## Bmp2 Bone morphogenetic protein 2, Rattus norvegicus [P49001]

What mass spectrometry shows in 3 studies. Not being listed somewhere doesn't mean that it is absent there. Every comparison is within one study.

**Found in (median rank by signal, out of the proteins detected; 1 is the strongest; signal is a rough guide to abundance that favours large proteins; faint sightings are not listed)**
cultured neuronal cells; #3500 of 6300 (1 study)

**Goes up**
angiotumoroid (tumor cells plus microvascular fragments) vs microvascular fragment spheroid, in angiotumoroids of primary rat breast tumor cells co-cultured with adipose-derived microvascular fragments in low-attachment culture vs spheroids of rat adipose-derived microvascular fragments grown in low-attachment culture: 2.5-fold (n=4)
3D spheroid culture vs 2D monolayer culture, in primary cells from DMBA-induced mammary tumours of female Wistar rats, expanded in culture: quantified only in 3D spheroid (n=5)